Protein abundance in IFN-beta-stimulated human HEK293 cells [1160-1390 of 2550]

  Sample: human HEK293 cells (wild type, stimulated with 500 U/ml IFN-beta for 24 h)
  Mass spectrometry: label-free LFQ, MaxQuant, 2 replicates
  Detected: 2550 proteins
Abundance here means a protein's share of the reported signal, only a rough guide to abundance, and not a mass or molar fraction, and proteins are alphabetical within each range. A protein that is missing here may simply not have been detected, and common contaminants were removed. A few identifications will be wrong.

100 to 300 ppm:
  ACBD3, Golgi resident protein GCP60 [Q9H3P7]
  ADK, Adenosine kinase [P55263]
  ALDH3A2, Aldehyde dehydrogenase family 3 member A2 [P51648]
  AP3S1, AP-3 complex subunit sigma-1 [Q92572]
  APEH, Acylamino-acid-releasing enzyme [P13798]
  CAPN1, Calpain-1 catalytic subunit [P07384]
  CAST, Calpastatin [P20810]
  CD2AP, CD2-associated protein [Q9Y5K6]
  CDV3, Protein CDV3 homolog [Q9UKY7]
  CHAF1B, Chromatin assembly factor 1 subunit B [Q13112]
  COPG2, Coatomer subunit gamma-2 [Q9UBF2]
  COPS2, COP9 signalosome complex subunit 2 [P61201]
  CPT2, Carnitine O-palmitoyltransferase 2, mitochondrial [P23786]
  CPVL, Probable serine carboxypeptidase CPVL [Q9H3G5]
  CSRP2, Cysteine and glycine-rich protein 2 [Q16527]
  CSTF2T, Cleavage stimulation factor subunit 2 tau variant [Q9H0L4]
  CTSB, Cathepsin B [P07858]
  CUL3, Cullin-3 [Q13618]
  CUL4B, Cullin-4B [Q13620]
  DBNL, Drebrin-like protein [Q9UJU6]
  DDX42, ATP-dependent RNA helicase DDX42 [Q86XP3]
  DNAJC9, DnaJ homolog subfamily C member 9 [Q8WXX5]
  DTYMK, Thymidylate kinase [P23919]
  EIF4E, Eukaryotic translation initiation factor 4E [P06730]
  EPHX1, Epoxide hydrolase 1 [P07099]
  FADS2, Acyl-CoA 6-desaturase [O95864]
  FXR1, RNA-binding protein FXR1 [P51114]
  GGH, Gamma-glutamyl hydrolase [Q92820]
  GLS, Glutaminase kidney isoform, mitochondrial [O94925]
  GMPPA, Mannose-1-phosphate guanylyltransferase regulatory subunit alpha [Q96IJ6]
  GTF3C5, General transcription factor 3C polypeptide 5 [Q9Y5Q8]
  HDGF, Hepatoma-derived growth factor [P51858]
  HEBP1, Heme-binding protein 1 [Q9NRV9]
  HNRNPUL2, Heterogeneous nuclear ribonucleoprotein U-like protein 2 [Q1KMD3]
  ILKAP, Integrin-linked kinase-associated serine/threonine phosphatase 2C [Q9H0C8]
  KYAT3, Kynurenine--oxoglutarate transaminase 3 [Q6YP21]
  LAMTOR5, Ragulator complex protein LAMTOR5 [O43504]
  LRRC40, Leucine-rich repeat-containing protein 40 [Q9H9A6]
  MAT2B, Methionine adenosyltransferase 2 subunit beta [Q9NZL9]
  METAP2, Methionine aminopeptidase 2 [P50579]
  MRE11, Double-strand break repair protein MRE11 [P49959]
  MSH2, DNA mismatch repair protein Msh2 [P43246]
  MYH14, Myosin-14 [Q7Z406]
  MYO1D, Unconventional myosin-Id [O94832]
  NAGLU, Alpha-N-acetylglucosaminidase [P54802]
  NAP1L4, Nucleosome assembly protein 1-like 4 [Q99733]
  NCAPH, Condensin complex subunit 2 [Q15003]
  NCSTN, Nicastrin [Q92542]
  NDUFAF3, NADH dehydrogenase [ubiquinone] 1 alpha subcomplex assembly factor 3 [Q9BU61]
  NHERF1, Na(+)/H(+) exchange regulatory cofactor NHE-RF1 [O14745]
  NOC2L, Nucleolar complex protein 2 homolog [Q9Y3T9]
  NRDC, Nardilysin [O43847]
  NT5DC1, 5'-nucleotidase domain-containing protein 1 [Q5TFE4]
  NUFIP2, FMR1-interacting protein NUFIP2 [Q7Z417]
  NUP155, Nuclear pore complex protein Nup155 [O75694]
  NUP205, Nuclear pore complex protein Nup205 [Q92621]
  PCNP, PEST proteolytic signal-containing nuclear protein [Q8WW12]
  PDAP1, 28 kDa heat- and acid-stable phosphoprotein [Q13442]
  PDCD11, Protein RRP5 homolog [Q14690]
  PFKM, ATP-dependent 6-phosphofructokinase, muscle type [P08237]
  PNPT1, Polyribonucleotide nucleotidyltransferase 1, mitochondrial [Q8TCS8]
  POLDIP3, Polymerase delta-interacting protein 3 [Q9BY77]
  PRPF6, Pre-mRNA-processing factor 6 [O94906]
  PSMF1, Proteasome inhibitor PI31 subunit [Q92530]
  PSMG1, Proteasome assembly chaperone 1 [O95456]
  RTCA, RNA 3'-terminal phosphate cyclase [O00442]
  SCPEP1, Retinoid-inducible serine carboxypeptidase [Q9HB40]
  SH3GL1, Endophilin-A2 [Q99961]
  SLC25A24, Mitochondrial adenyl nucleotide antiporter SLC25A24 [Q6NUK1]
  SMARCB1, SWI/SNF-related matrix-associated actin-dependent regulator of chromatin subfamily B member 1 [Q12824]
  SRRM1, Serine/arginine repetitive matrix protein 1 [Q8IYB3]
  SUGT1, Protein SGT1 homolog [Q9Y2Z0]
  SYNJ2BP, Synaptojanin-2-binding protein [P57105]
  TBL2, Transducin beta-like protein 2 [Q9Y4P3]
  TIAL1, Nucleolysin TIAR [Q01085]
  TIPRL, TIP41-like protein [O75663]
  TMOD3, Tropomodulin-3 [Q9NYL9]
  TOMM70, Mitochondrial import receptor subunit TOM70 [O94826]
  TOP2B, DNA topoisomerase 2-beta [Q02880]
  TSFM, Elongation factor Ts, mitochondrial [P43897]
  TXNDC12, Thioredoxin domain-containing protein 12 [O95881]
  UBAP2L, Ubiquitin-associated protein 2-like [Q14157]
  UTRN, Utrophin [P46939]
  VPS26A, Vacuolar protein sorting-associated protein 26A [O75436]
  VPS4B, Vacuolar protein sorting-associated protein 4B [O75351]
  YTHDF2, YTH domain-containing family protein 2 [Q9Y5A9]
  ZC3HAV1, Zinc finger CCCH-type antiviral protein 1 [Q7Z2W4]

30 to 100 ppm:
  ABCF2, ATP-binding cassette sub-family F member 2 [Q9UG63]
  ACTR2, Actin-related protein 2 [P61160]
  ADD1, Alpha-adducin [P35611]
  AFG3L2, Mitochondrial inner membrane m-AAA protease component AFG3L2 [Q9Y4W6]
  AGL, Glycogen debranching enzyme [P35573]
  AHCTF1, Protein ELYS [Q8WYP5]
  AK1, Adenylate kinase isoenzyme 1 [P00568]
  ALDH5A1, Succinate-semialdehyde dehydrogenase, mitochondrial [P51649]
  ANXA3, Annexin A3 [P12429]
  ANXA4, Annexin A4 [P09525]
  AP1G1, AP-1 complex subunit gamma-1 [O43747]
  AP1M1, AP-1 complex subunit mu-1 [Q9BXS5]
  AP2A2, AP-2 complex subunit alpha-2 [O94973]
  ARPC1B, Actin-related protein 2/3 complex subunit 1B [O15143]
  ATP1B1, Sodium/potassium-transporting ATPase subunit beta-1 [P05026]
  BOP1, Ribosome biogenesis protein BOP1 [Q14137]
  BYSL, Bystin [Q13895]
  CA8, Carbonic anhydrase-related protein [P35219]
  CAB39, Calcium-binding protein 39 [Q9Y376]
  CARM1, Histone-arginine methyltransferase CARM1 [Q86X55]
  CDK5, Cyclin-dependent kinase 5 [Q00535]
  CHORDC1, Cysteine and histidine-rich domain-containing protein 1 [Q9UHD1]
  CISD2, CDGSH iron-sulfur domain-containing protein 2 [Q8N5K1]
  CMPK1, UMP-CMP kinase [P30085]
  CNBP, CCHC-type zinc finger nucleic acid binding protein [P62633]
  CPSF3, Cleavage and polyadenylation specificity factor subunit 3 [Q9UKF6]
  CTBP1, C-terminal-binding protein 1 [Q13363]
  CTNNA2, Catenin alpha-2 [P26232]
  DAD1, Dolichyl-diphosphooligosaccharide--protein glycosyltransferase subunit DAD1 [P61803]
  DDAH1, N(G),N(G)-dimethylarginine dimethylaminohydrolase 1 [O94760]
  DDRGK1, DDRGK domain-containing protein 1 [Q96HY6]
  DDX47, Probable ATP-dependent RNA helicase DDX47 [Q9H0S4]
  DHCR7, 7-dehydrocholesterol reductase [Q9UBM7]
  DIAPH1, Protein diaphanous homolog 1 [O60610]
  DNAAF5, Dynein axonemal assembly factor 5 [Q86Y56]
  DNAJA2, DnaJ homolog subfamily A member 2 [O60884]
  DNAJB1, DnaJ homolog subfamily B member 1 [P25685]
  DNAJB12, DnaJ homolog subfamily B member 12 [Q9NXW2]
  DPYSL3, Dihydropyrimidinase-related protein 3 [Q14195]
  DYNC1I2, Cytoplasmic dynein 1 intermediate chain 2 [Q13409]
  DYNC1LI2, Cytoplasmic dynein 1 light intermediate chain 2 [O43237]
  EMG1, Ribosomal RNA small subunit methyltransferase NEP1 [Q92979]
  EML4, Echinoderm microtubule-associated protein-like 4 [Q9HC35]
  FAM120A, Constitutive coactivator of PPAR-gamma-like protein 1 [Q9NZB2]
  FLII, Protein flightless-1 homolog [Q13045]
  GNAS, Guanine nucleotide-binding protein G(s) subunit alpha isoforms short [P63092]
  GNL3, Guanine nucleotide-binding protein-like 3 [Q9BVP2]
  GNPNAT1, Glucosamine 6-phosphate N-acetyltransferase [Q96EK6]
  GRWD1, Glutamate-rich WD repeat-containing protein 1 [Q9BQ67]
  HBS1L, HBS1-like protein [Q9Y450]
  HEATR1, HEAT repeat-containing protein 1 [Q9H583]
  HEXIM1, Protein HEXIM1 [O94992]
  HLA-C, HLA class I histocompatibility antigen, C alpha chain [P10321]
  HSPA4L, Heat shock 70 kDa protein 4L [O95757]
  IARS2, Isoleucine--tRNA ligase, mitochondrial [Q9NSE4]
  IFT27, Intraflagellar transport protein 27 homolog [Q9BW83]
  KIFBP, KIF-binding protein [Q96EK5]
  KLC1, Kinesin light chain 1 [Q07866]
  LETM1, Mitochondrial proton/calcium exchanger protein [O95202]
  LGALS3, Galectin-3 [P17931]
  LSM8, U6 snRNA-associated Sm-like protein LSm8 [O95777]
  MAGED2, Melanoma-associated antigen D2 [Q9UNF1]
  MCCC2, Methylcrotonoyl-CoA carboxylase beta chain, mitochondrial [Q9HCC0]
  MMAB, Corrinoid adenosyltransferase MMAB [Q96EY8]
  MMTAG2, Multiple myeloma tumor-associated protein 2 [Q9BU76]
  MPDU1, Mannose-P-dolichol utilization defect 1 protein [O75352]
  MPHOSPH10, U3 small nucleolar ribonucleoprotein protein MPP10 [O00566]
  MPI, Mannose-6-phosphate isomerase [P34949]
  MRPS31, Small ribosomal subunit protein mS31 [Q92665]
  MTA1, Metastasis-associated protein MTA1 [Q13330]
  MYO1C, Unconventional myosin-Ic [O00159]
  NAGK, N-acetyl-D-glucosamine kinase [Q9UJ70]
  NCBP1, Nuclear cap-binding protein subunit 1 [Q09161]
  NDUFA9, NADH dehydrogenase [ubiquinone] 1 alpha subcomplex subunit 9, mitochondrial [Q16795]
  NDUFV2, NADH dehydrogenase [ubiquinone] flavoprotein 2, mitochondrial [P19404]
  NIFK, MKI67 FHA domain-interacting nucleolar phosphoprotein [Q9BYG3]
  NIT2, Omega-amidase NIT2 [Q9NQR4]
  NMT1, Glycylpeptide N-tetradecanoyltransferase 1 [P30419]
  NNT, NAD(P) transhydrogenase, mitochondrial [Q13423]
  NPLOC4, Nuclear protein localization protein 4 homolog [Q8TAT6]
  NSDHL, Sterol-4-alpha-carboxylate 3-dehydrogenase, decarboxylating [Q15738]
  NUDT19, Acyl-coenzyme A diphosphatase NUDT19 [A8MXV4]
  PBDC1, Protein PBDC1 [Q9BVG4]
  PCYOX1, Prenylcysteine oxidase 1 [Q9UHG3]
  PDLIM5, PDZ and LIM domain protein 5 [Q96HC4]
  PFDN5, Prefoldin subunit 5 [Q99471]
  PGAM5, Serine/threonine-protein phosphatase PGAM5, mitochondrial [Q96HS1]
  PGM2, Phosphopentomutase [Q96G03]
  PGRMC2, Membrane-associated progesterone receptor component 2 [O15173]
  PHF5A, PHD finger-like domain-containing protein 5A [Q7RTV0]
  PIN1, Peptidyl-prolyl cis-trans isomerase NIMA-interacting 1 [Q13526]
  PLS1, Plastin-1 [Q14651]
  POLDIP2, Polymerase delta-interacting protein 2 [Q9Y2S7]
  POLR2B, DNA-directed RNA polymerase II subunit RPB2 [P30876]
  PPID, Peptidyl-prolyl cis-trans isomerase D [Q08752]
  PPP1R12A, Protein phosphatase 1 regulatory subunit 12A [O14974]
  PRPSAP2, Phosphoribosyl pyrophosphate synthase-associated protein 2 [O60256]
  PTCD3, Small ribosomal subunit protein mS39 [Q96EY7]
  PTPN11, Tyrosine-protein phosphatase non-receptor type 11 [Q06124]
  PTPN22, Tyrosine-protein phosphatase non-receptor type 22 [Q9Y2R2]
  PTRH2, Peptidyl-tRNA hydrolase 2, mitochondrial [Q9Y3E5]
  PWP2, Periodic tryptophan protein 2 homolog [Q15269]
  RAB18, Ras-related protein Rab-18 [Q9NP72]
  RAB8A, Ras-related protein Rab-8A [P61006]
  RAD50, DNA repair protein RAD50 [Q92878]
  RBM10, RNA-binding protein 10 [P98175]
  RBM34, RNA-binding protein 34 [P42696]
  RDH11, Retinol dehydrogenase 11 [Q8TC12]
  REPS1, RalBP1-associated Eps domain-containing protein 1 [Q96D71]
  RRBP1, Ribosome-binding protein 1 [Q9P2E9]
  RRP1B, Ribosomal RNA processing protein 1 homolog B [Q14684]
  SCAMP3, Secretory carrier-associated membrane protein 3 [O14828]
  SEC31A, Protein transport protein Sec31A [O94979]
  SEPTIN6, Septin-6 [Q14141]
  SKIC2, Superkiller complex protein 2 [Q15477]
  SNW1, SNW domain-containing protein 1 [Q13573]
  SNX3, Sorting nexin-3 [O60493]
  SPC24, Kinetochore protein Spc24 [Q8NBT2]
  SRP19, Signal recognition particle 19 kDa protein [P09132]
  SSR3, Translocon-associated protein subunit gamma [Q9UNL2]
  STAT1, Signal transducer and activator of transcription 1-alpha/beta [P42224]
  STK24, Serine/threonine-protein kinase 24 [Q9Y6E0]
  STT3A, Dolichyl-diphosphooligosaccharide--protein glycosyltransferase subunit STT3A [P46977]
  SUGP2, SURP and G-patch domain-containing protein 2 [Q8IX01]
  SYMPK, Symplekin [Q92797]
  TFRC, Transferrin receptor protein 1 [P02786]
  TMEM43, Transmembrane protein 43 [Q9BTV4]
  TSPAN6, Tetraspanin-6 [O43657]
  TUBA1C, Tubulin alpha-1C chain [Q9BQE3]
  TUBG1/TUBG2, Tubulin gamma-1 chain [P23258]
  TXLNA, Alpha-taxilin [P40222]
  UBA3, NEDD8-activating enzyme E1 catalytic subunit [Q8TBC4]
  UBTF, Nucleolar transcription factor 1 [P17480]
  UBXN4, UBX domain-containing protein 4 [Q92575]
  UCHL5, Ubiquitin carboxyl-terminal hydrolase isozyme L5 [Q9Y5K5]
  UHRF1, E3 ubiquitin-protein ligase UHRF1 [Q96T88]
  UQCRFS1/UQCRFS1P1, Cytochrome b-c1 complex subunit Rieske, mitochondrial [P47985]
  USO1, General vesicular transport factor p115 [O60763]
  USP7, Ubiquitin carboxyl-terminal hydrolase 7 [Q93009]
  WDR12, Ribosome biogenesis protein WDR12 [Q9GZL7]
  XRCC1, DNA repair protein XRCC1 [P18887]
  XRN2, 5'-3' exoribonuclease 2 [Q9H0D6]
  ZNF326, DBIRD complex subunit ZNF326 [Q5BKZ1]
  ZYX, Zyxin [Q15942]